# Drosophila melanogaster Mnr, GH09530p [Q9VRF7]

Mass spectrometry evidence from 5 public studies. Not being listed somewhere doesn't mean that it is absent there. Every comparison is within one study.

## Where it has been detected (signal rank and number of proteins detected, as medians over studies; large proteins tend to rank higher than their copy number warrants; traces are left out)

- head: #2200 of 5300 (3 studies, 1800 to 4400)

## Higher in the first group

- salm knockdown vs wild type [indirect flight muscles of adult Drosophila melanogaster]: 2.4x (n=2)

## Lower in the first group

- POLγ exonuclease-deficient mtDNA mutator vs tamas wild-type control [whole third instar Drosophila melanogaster larvae]: 1.8x (n=4)